# SAUSA300_0912 (Enoyl-[acyl-carrier-protein] reductase), Staphylococcus aureus

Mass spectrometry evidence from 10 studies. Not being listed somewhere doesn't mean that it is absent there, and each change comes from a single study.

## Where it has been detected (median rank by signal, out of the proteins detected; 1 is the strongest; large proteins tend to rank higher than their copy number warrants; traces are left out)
  cultured cells  no. 150 of 1400 (7 studies, 77 to 300)

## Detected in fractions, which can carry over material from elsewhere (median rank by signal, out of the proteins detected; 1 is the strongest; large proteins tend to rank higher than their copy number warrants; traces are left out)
  cultured cells, cell surface  no. 64 of 560 (1 study)
  cultured cells, culture medium  no. 180 of 1400 (1 study)

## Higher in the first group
  xdrA mutant vs wild type, mid-exponential phase (5 h) — secreted proteins (TCA-precipitated culture supernatant) of Staphylococcus aureus USA300 LAC grown in TSB for 5 h — 3× (n=3)
  growth in milk vs growth on BHI — Staphylococcus aureus JE2 (MRSA) cultures grown on agar — 1.5× (n=5)

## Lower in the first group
  16 h vs 3 h of growth — cells of Staphylococcus aureus USA300 LAC grown in TSB — 1.5× (n=4)
  6 h vs 3 h of growth — secreted proteins from Staphylococcus aureus USA300 LAC cultures grown in TSB — 5.4× (n=4)
  16 h vs 3 h of growth — secreted proteins from Staphylococcus aureus USA300 LAC cultures grown in TSB — 7.5× (n=4)

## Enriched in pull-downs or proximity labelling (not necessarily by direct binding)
  PL10 probe enrichment vs DMSO — probe-labelled proteins enriched from live Staphylococcus aureus USA300 TnpdxS cells — 2.3× (n=3)
  PL11 probe enrichment vs DMSO — probe-labelled proteins enriched from live Staphylococcus aureus USA300 TnpdxS cells — 2.1× (n=3)